# Trim43b, Tripartite motif-containing protein 43B, Mus musculus [P86448]

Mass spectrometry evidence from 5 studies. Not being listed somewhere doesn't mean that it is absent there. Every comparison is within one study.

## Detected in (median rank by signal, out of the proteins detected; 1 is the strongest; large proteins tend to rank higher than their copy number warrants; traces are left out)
* morula [#650 of 3300 (3 studies, 220 to 900)]
* 8-cell embryo [#680 of 3400 (2 studies, 450 to 900)]
* blastocyst [#760 of 4000 (2 studies, 560 to 950)]
* 4-cell embryo [#1300 of 3300 (2 studies, 630 to 1900)]
* late 2-cell embryo [#2200 of 5200 (2 studies, 1900 to 2400)]

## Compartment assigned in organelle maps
* mitochondrion [liver]

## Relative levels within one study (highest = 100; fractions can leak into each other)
* morula 100, blastocyst 38, 8-cell embryo 32, 4-cell embryo 17
* late 1-cell embryo 100, late 2-cell embryo 55, MII oocytes 1
* morula 100, blastocyst 70, 8-cell embryo 66, 4-cell embryo 26, down to late 2-cell embryo 17

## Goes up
* mouse oocytes and preimplantation embryos; 8-cell embryo vs 4-cell embryo: 2.6-fold (n=3)
* mouse oocytes and preimplantation embryos; late 2-cell embryo vs late 1-cell embryo: quantified only in late 2-cell (n=3)
* mouse oocytes and pre-implantation embryos, zona pellucida removed; morula vs 8-cell embryo: 3-fold (n=2)